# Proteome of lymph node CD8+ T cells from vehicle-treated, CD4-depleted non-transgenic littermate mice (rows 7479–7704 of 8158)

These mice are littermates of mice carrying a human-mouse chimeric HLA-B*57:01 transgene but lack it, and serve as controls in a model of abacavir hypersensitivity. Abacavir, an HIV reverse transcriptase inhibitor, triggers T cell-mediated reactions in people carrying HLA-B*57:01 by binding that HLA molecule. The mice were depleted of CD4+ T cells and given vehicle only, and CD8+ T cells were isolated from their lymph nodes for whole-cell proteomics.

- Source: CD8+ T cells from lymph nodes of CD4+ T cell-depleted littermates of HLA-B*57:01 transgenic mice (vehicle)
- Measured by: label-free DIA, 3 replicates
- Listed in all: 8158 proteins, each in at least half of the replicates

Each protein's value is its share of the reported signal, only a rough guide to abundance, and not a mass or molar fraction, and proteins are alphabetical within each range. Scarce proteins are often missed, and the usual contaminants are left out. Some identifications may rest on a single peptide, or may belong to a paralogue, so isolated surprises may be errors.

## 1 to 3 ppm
- Ccl21b/Ccl21c
- Dusp3
- Prx
- Smim29
- Tmem135
- Usp45

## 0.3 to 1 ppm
- Abhd17c
- Abhd5
- Acvrl1
- Adprm
- Alox5
- Ankrd49
- Ano8
- Anxa3
- Apob
- Arf3
- Asb14
- Asxl1
- Atg4b
- B3gntl1
- B9d2
- Bcorl1
- Bet1l
- Bloc1s6
- Blzf1
- Bsn
- Btk
- Ca5b
- Cbx2
- Ccdc83
- Cenpk
- Cenpn
- Cenpx
- Cep131
- Cep170b
- Cep290
- Cers4
- Chek1
- Chml
- Cibar1
- Cir1
- Ckm
- Cks1b
- Clca3a1
- Cldn5
- Cnot6
- Cracd
- Csnk1g1
- Cttn
- Cyp27a1
- Cyp4b1
- Dclre1c
- Dctd
- Ddias
- Deptor
- Dnajc30
- Dnph1
- Dok3
- Dse
- Dtnb
- Edrf1
- Entpd7
- Entr1
- Eola1
- Ext1
- Fam111a
- Fam53c
- Fanca
- Farp1
- Fastk
- Fbxl3
- Fgd2
- Gc
- Glt8d1
- Gpatch2
- Gpld1
- Gprasp1
- Gpx3
- Grk5
- Gspt2
- Gzmk
- Hivep3
- Hjurp
- Hmgcr
- Hook2
- Id3
- Ift20
- Igkv12-41
- Igkv5-48
- Il10rb
- Ipp
- Jmjd4
- Kat2b
- Kctd20
- Kctd5
- Kics2
- Kif23
- Kiz
- Klhl7
- Klrb1b
- Krtcap2
- Lca5
- Ldlr
- Leprot
- Lmbrd2
- Lpcat2
- Lrp1
- Map4k5
- Mbd6
- Mcoln3
- Mettl25b
- Mier2
- Mlkl
- Mlx
- Mmadhc
- Mpv17
- Mrpl35
- Mrpl52
- Mtfr1
- Mtmr7
- Mup18/Mup17/Mup6/…
- Myadm
- Myl11
- Nbr1
- Ndst1
- Nebl
- Nf1
- Ninj1
- Nmes1
- Noct
- Nrif1
- Nsl1
- Nudt4
- Otud1
- P01853 T-cell receptor gamma chain C region C10.5
- P01878 Ig alpha chain C region
- Pask
- Pglyrp1
- Pias3
- Pigm
- Pkp4
- Plcxd2
- Plin1
- Plxna1
- Plxnb2
- Pnpla2
- Ppic
- Ppip5k1
- Prdm1
- Prkra
- Psen1
- Pttg1
- Pyroxd1
- Q149G0 UPF0561 protein C2orf68 homolog
- Q5XFZ0 UPF0711 protein C18orf21 homolog
- Q9CRW3 UPF0538 protein C2orf76 homolog
- R3hdm2
- Rad51
- Rcan1
- Recql4
- Rfesd
- Rfwd3
- Rit1
- Rmi1
- Rnase6
- Rnf130
- Rnf135
- Rnf19a
- Rtel1
- Rusc1
- Scoc
- Senp2
- Septin8
- Serac1
- Serping1
- Sfmbt2
- Sh3rf1
- Ski
- Slamf6
- Slc34a1
- Slc39a4
- Smim13
- Soat2
- Spag5
- Stk11
- Stradb
- Stx17
- Suv39h2
- Tagln3
- Taok1
- Tbxa2r
- Ticrr
- Tlcd1
- Tlr2
- Tmem129
- Tmem141
- Tmem237
- Tnfrsf8
- Tnfrsf9
- Tnip2
- Tp53
- Tpbgl
- Trpc2
- Trpc4
- Tstd2
- Ttc32
- Txndc11
- Usp33
- Vps54
- Whamm
- Xpr1
- Xylb
- Ybey
- Yif1b
- Zbtb22
- Zc3h8
- Zfp90
- Zhx1
- Znf12
- Znf182
- Znf609
- Znf692
- Znf879
- Znrf1
- Zxdb
- Zxdc